## Pre-mRNA-processing factor 40 homolog A (Prpf40a), Mus musculus (entries 1 to 188 of 377)

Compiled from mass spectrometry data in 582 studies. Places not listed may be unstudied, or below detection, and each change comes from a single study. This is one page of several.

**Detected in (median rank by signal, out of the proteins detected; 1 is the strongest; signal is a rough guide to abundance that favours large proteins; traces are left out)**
E0771 cells | #370 of 6000 (1 study)
hepatoma cells | #470 of 8600 (1 study)
LLC cells | #400 of 5500 (1 study)
lymph node T cells | #460 of 7000 (1 study)
colon epithelium (Mus musculus with Citrobacter rodentium) | #460 of 6300 (1 study)
lung fibroblasts | #560 of 7100 (1 study)
B16 cells | #540 of 5600 (1 study)
spinal cord neural stem cells | #550 of 5400 (1 study)
B cells | #610 of 6000 (3 studies, 310 to 840)
skin fibroblasts | #590 of 5400 (1 study)
spinal cord stem cell cultures | #590 of 4900 (1 study)
spermatocytes | #720 of 7000 (1 study)
CD4+ T cells | #700 of 6100 (9 studies, middle half 620 to 1100)
blood progenitor cells | #830 of 8300 (1 study)
embryo head | #790 of 7400 (1 study)
neocortex | #680 of 5100 (1 study)
Th17 cells | #640 of 4600 (2 studies, 460 to 820)
B16-F10 cells | #830 of 7400 (1 study)
induced regulatory T cells | #600 of 3800 (1 study)
spinal cord macrophages | #910 of 8400 (1 study)
IMG microglial cells | #880 of 7700 (2 studies, 640 to 1100)
CGR8 cells | #790 of 6000 (1 study)
natural killer cells | #700 of 4600 (1 study)
spleen B cells | #800 of 5900 (2 studies, 720 to 880)
Th2 cells | #890 of 7200 (2 studies, 620 to 1200)
forebrain | #920 of 7600 (1 study)
Hoxb8-FL cells | #540 of 2600 (1 study)
T cells | #770 of 5100 (4 studies, 330 to 1100)
primary myoblasts | #800 of 5000 (2 studies, 550 to 1000)
pluripotent stem cells | #950 of 7000 (1 study)
KP-1 cells | #690 of 3600 (1 study)
activated B cells | #1000 of 7800 (2 studies, 950 to 1100)
activated splenocytes | #830 of 5000 (1 study)
spermatogonia | #910 of 5900 (2 studies, 890 to 920)
NSC-34 cells | #950 of 6300 (1 study)
inhibitory forebrain neurons | #740 of 3800 (1 study)
muscle satellite cells | #630 of 2700 (1 study)
microglia | #920 of 5600 (10 studies, middle half 700 to 1700)
kidney medullary cells | #800 of 4200 (1 study)
fibroblasts | #990 of 6400 (2 studies, 810 to 1200)
Neuro-2a cells | #1000 of 6900 (3 studies, 720 to 1200)
mIMCD-3 cells | #890 of 5100 (2 studies, 760 to 1000)
marginal zone B cells | #880 of 4900 (1 study)
CD8+ T cells | #1000 of 6500 (15 studies, middle half 730 to 1200)
MH22a cells | #1000 of 6300 (1 study)
splenic marginal zone B cells | #890 of 4900 (1 study)
C2C12 myotubes | #940 of 5400 (2 studies, 770 to 1100)
round spermatids | #1000 of 6100 (2 studies, 740 to 1300)
naive CD8+ T cells | #890 of 4700 (2 studies, 820 to 950)
somites | #1100 of 7500 (1 study)
AML cells | #1000 of 5600 (1 study)
cancer-associated fibroblasts | #1000 of 5500 (1 study)
N9 microglia | #1100 of 6300 (1 study)
LM3 cells | #1000 of 5800 (1 study)
cerebral microvessels | #650 of 2300 (1 study)
leukemia stem cells | #1100 of 6100 (2 studies, 1000 to 1100)
BV-2 cells | #1100 of 6000 (5 studies, 670 to 2100)
lineage-negative bone marrow cells | #880 of 4000 (1 study)
posterior presomitic mesoderm | #1200 of 7400 (1 study)
preCFU-E bone marrow progenitors | #930 of 4400 (1 study)
bone marrow pro/pre-B cells | #900 of 4200 (1 study)
gastruloids | #1000 of 5000 (1 study)
pancreatic cancer cells | #1200 of 7100 (1 study)
embryonic stem cells | #1000 of 5000 (25 studies, middle half 700 to 1200)
anterior presomitic mesoderm | #1200 of 7500 (1 study)
hematopoietic progenitor cells | #1200 of 6600 (1 study)
thymus | #1300 of 7900 (2 studies, 1200 to 1400)
preMegE bone marrow progenitors | #940 of 4200 (1 study)
heart endothelial cells | #420 of 820 (1 study)
cytotoxic T cells | #1200 of 6600 (5 studies, 860 to 1300)
blood basophils | #910 of 3700 (1 study)
macrophages | #1100 of 5500 (2 studies, 1100 to 1200)
spleen T cells | #870 of 3300 (1 study)
bone marrow monocytes | #980 of 4100 (1 study)
MutuDC cells | #1200 of 6400 (1 study)
lung adenocarcinoma cells | #1100 of 5500 (1 study)
synovial fluid cells | #870 of 3100 (1 study)
pre-B cells | #850 of 3000 (2 studies, 780 to 910)
Ba/F3 cells | #1100 of 4900 (3 studies, 950 to 1200)
dentate gyrus granule cell layer | #950 of 3700 (1 study)
Pfa1 cells | #990 of 4100 (1 study)
neural progenitor cells | #1100 of 4600 (2 studies, 1000 to 1100)
T-cell blasts | #1000 of 4100 (1 study)
cardiac outflow tract | #1200 of 6200 (1 study)
hepatocytes | #1100 of 5300 (4 studies, 480 to 1400)
tenocytes | #1200 of 6200 (1 study)
bone marrow | #1300 of 6200 (3 studies, 980 to 2300)
intestinal organoids | #1100 of 4600 (3 studies, 830 to 1100)
hematopoietic stem cells | #620 of 1500 (3 studies, 500 to 630)
cortical neurons | #1200 of 5800 (6 studies, 980 to 1600)
bone marrow-derived dendritic cells (Mus musculus with Murine coronavirus) | #800 of 2600 (1 study)
ovary | #1300 of 6900 (2 studies, 1200 to 1400)
embryonic fibroblasts | #1100 of 4800 (26 studies, middle half 930 to 1500)
muscle stem cells | #1200 of 5900 (2 studies, 1200 to 1300)
peritoneal exudate cells | #1100 of 4700 (1 study)
BMA3.1A7 cells | #1200 of 5500 (1 study)
GT1-7 cells | #1000 of 4200 (1 study)
forebrain excitatory neurons | #1100 of 4700 (1 study)
J774A.1 cells | #1300 of 5900 (1 study)
Hoxb8 progenitor cells | #1100 of 4800 (1 study)
cortical GFP-negative cells | #1100 of 3900 (2 studies, 920 to 1200)
CLU177 cells | #1100 of 4100 (1 study)
RAW264.7 cells (Mus musculus with Streptococcus suis) | #900 of 2800 (1 study)
naive CD4+ T cells | #1000 of 3500 (4 studies, 720 to 1300)
forepaw | #1000 of 3500 (1 study)
lung neutrophils | #1100 of 4000 (2 studies, 600 to 1600)
liver sinusoidal endothelial cells | #1400 of 6500 (1 study)
iKras PDAC cells | #1200 of 5100 (1 study)
MEF cells | #1200 of 5100 (1 study)
intestine | #1400 of 6000 (4 studies, 1100 to 2300)
cortical neurons (Mus musculus with West Nile virus) | #1200 of 4800 (1 study)
KPK cells | #1100 of 3700 (1 study)
skeletal muscle endothelial cells | #500 of 810 (1 study)
lung tumor-derived cells | #750 of 1800 (1 study)
RAW264.7 cells | #1300 of 5100 (4 studies, 460 to 1400)
osteoclasts | #1000 of 3400 (1 study)
NIH-3T3 cells | #1300 of 5300 (6 studies, 660 to 1700)
preosteoclasts | #1400 of 5600 (1 study)
cortical cultures | #950 of 2700 (2 studies, 410 to 1500)
head | #1400 of 5800 (1 study)
bEnd.3 cells | #1300 of 5300 (2 studies, 1100 to 1600)
spleen | #1500 of 7000 (10 studies, middle half 1200 to 2100)
jejunum | #1400 of 5400 (3 studies, 1000 to 2100)
blastocyst | #1200 of 4400 (3 studies, 840 to 1800)
alveolar type 2 cells | #1100 of 3700 (1 study)
glomerular endothelial cells | #1200 of 4000 (1 study)
diaphragm | #1500 of 6100 (1 study)
small cell lung cancer cells | #1400 of 5700 (1 study)
mesangial cells | #1100 of 3500 (1 study)
activated CD4+ T cells | #1300 of 4600 (2 studies)
cortical astrocytes | #1500 of 6500 (1 study)
blood myeloid cells | #1500 of 6000 (1 study)
neural stem cells | #1200 of 3600 (4 studies, 790 to 1300)
kidney glomerulus | #1800 of 8800 (1 study)
colon epithelial cells | #1400 of 4700 (5 studies, 700 to 1500)
gastric epithelial cells | #1300 of 4400 (1 study)
immortalized bone marrow-derived macrophages | #1300 of 4400 (5 studies, 1000 to 2300)
splenic red pulp macrophages | #1600 of 6400 (1 study)
bone marrow neutrophils | #1300 of 4000 (3 studies, 480 to 1400)
peritoneal mast cells | #1400 of 4700 (1 study)
fetal liver HSPCs | #1200 of 3800 (1 study)
embryonic cerebral cortex | #1600 of 6200 (2 studies, 1500 to 1600)
lung endothelial cells | #610 of 900 (1 study)
mammary tumor cells | #1100 of 2800 (2 studies, 1000 to 1200)
C2C12 cells | #1800 of 7200 (1 study)
bone marrow-derived dendritic cells | #1100 of 2900 (2 studies, 900 to 1300)
Y1 cells | #1200 of 3400 (1 study)
ML-1 cells | #1800 of 7000 (1 study)
sublingual gland | #1300 of 3900 (1 study)
intestinal crypts | #1300 of 3800 (2 studies, 960 to 1700)
ileum | #1300 of 3800 (2 studies, 830 to 1800)
activated T cells | #1000 of 2300 (1 study)
cortical cultures (Mus musculus with Human alphaherpesvirus 1) | #1400 of 4100 (1 study)
type II pneumocytes | #880 of 1600 (1 study)
bone marrow inflammatory monocytes | #1800 of 6700 (1 study)
tail tendon | #1100 of 2300 (1 study)
splenic CD4+ T cells | #900 of 1700 (1 study)
back skin | #1300 of 3600 (1 study)
neural retina | #1800 of 6200 (2 studies, 1500 to 2000)
RIL-175 cells | #970 of 1900 (1 study)
neuroblastoma tumor | #2000 of 8200 (2 studies, 1400 to 2700)
immortalized macrophages | #1600 of 4900 (1 study)
γδT17 cells | #1800 of 6100 (1 study)
Hoxb8-derived neutrophils | #1400 of 3900 (1 study)
heart left ventricle | #1600 of 5100 (1 study)
MIN6 cells | #2100 of 8300 (1 study)
MPC3 cells | #1200 of 2500 (1 study)
monocytic MDSCs | #1000 of 1900 (1 study)
embryo | #1700 of 5400 (2 studies, 1200 to 2200)
primary neurons | #2300 of 9200 (1 study)
reprogrammed hepatocytes | #1500 of 3800 (1 study)
pancreatic cancer organoids | #1700 of 5100 (1 study)
intestinal epithelial cells | #2000 of 7300 (1 study)
tendon | #1400 of 3600 (1 study)
Paneth cells | #1600 of 4600 (1 study)
Paneth cells (Mus musculus with Salmonella enterica) | #1600 of 4600 (1 study)
NCU10K cells | #1400 of 3600 (1 study)
podocytes | #1800 of 5500 (2 studies, 1500 to 2100)
lung tumor | #1700 of 5000 (2 studies, 1100 to 2300)
LSK hematopoietic stem and progenitor cells | #940 of 1500 (1 study)
small intestine epithelium | #1600 of 4200 (2 studies, 570 to 2600)
brain endothelial cells | #1600 of 4300 (5 studies, 510 to 2100)
skin | #1800 of 5400 (2 studies, 1700 to 1900)
skeletal muscle | #1700 of 4900 (4 studies, 1300 to 2800)
paw skin | #2000 of 6900 (2 studies, 2000 to 2100)
astrocytes | #2000 of 6800 (2 studies, 1500 to 2600)
Pfa1 embryonic fibroblasts | #1100 of 1900 (1 study)
bone marrow-derived macrophages | #1800 of 5100 (11 studies, middle half 1100 to 1900)